Small molecules identified in commercial beverages by LC-MS/MS

A wide range of commercial beverages was extracted with ethanol and analysed by reverse-phase liquid chromatography with tandem mass spectrometry in positive ion mode. Compounds were named by matching fragmentation spectra to reference libraries, so the list covers only spectra with a confident library match and pools many different drinks.

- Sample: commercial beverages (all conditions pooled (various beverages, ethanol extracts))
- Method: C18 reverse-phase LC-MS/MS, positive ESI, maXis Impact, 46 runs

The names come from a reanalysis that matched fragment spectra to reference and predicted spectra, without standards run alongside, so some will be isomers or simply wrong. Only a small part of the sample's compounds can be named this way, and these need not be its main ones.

Phenylalanine: found in 22 of 46 runs; Tryptophan: found in 19 of 46 runs; Tetrahydroharman-3-carboxylic acid: found in 13 of 46 runs; Tyrosine: found in 10 of 46 runs; Glycerophosphocholine: found in 9 of 46 runs; Citric acid: found in 8 of 46 runs; Riboflavin: found in 7 of 46 runs; Feruloylputrescine: found in 6 of 46 runs; Citropten: found in 5 of 46 runs; N6-Succinyladenosine: found in 5 of 46 runs; Oxypeucedanin: found in 5 of 46 runs; Theobromine: found in 5 of 46 runs; Tyr-C8:0: found in 5 of 46 runs; 6-Gingerol: found in 4 of 46 runs; Diferuloylspermidine: found in 3 of 46 runs; Feruloyltyramine: found in 3 of 46 runs; Pyridoxine: found in 3 of 46 runs; pyroGlu-Pro: found in 3 of 46 runs.

Besides common amino acids, several identifications point to particular ingredients. Citropten and oxypeucedanin are coumarins typical of citrus, 6-gingerol comes from ginger, and theobromine from cocoa or tea. Because the drinks differ widely, each compound probably reflects only some of them.